# Schizosaccharomyces pombe rpn7 (26S proteasome regulatory subunit rpn7) [Q10335]

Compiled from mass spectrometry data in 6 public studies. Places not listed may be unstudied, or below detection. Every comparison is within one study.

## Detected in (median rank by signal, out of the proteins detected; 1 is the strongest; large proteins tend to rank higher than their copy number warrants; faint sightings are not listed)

* cultured cells [no. 550 of 1800 (4 studies, 370 to 710)]

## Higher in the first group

* thiamine (6 h, slp1 repression) vs 0 h — fission yeast p41-nmt1:slp1 cells grown in EMM — 1.6× (n=4)
* phosphate starvation for 12 h vs phosphate-replete medium — culture medium of Schizosaccharomyces pombe cells grown in defined synthetic medium for 12 h — 6.4× (n=3)

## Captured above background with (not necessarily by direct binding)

* Epe1-GFP pull-down vs untagged control — anti-GFP pull-downs from Schizosaccharomyces pombe cells — 2.3× (n=3)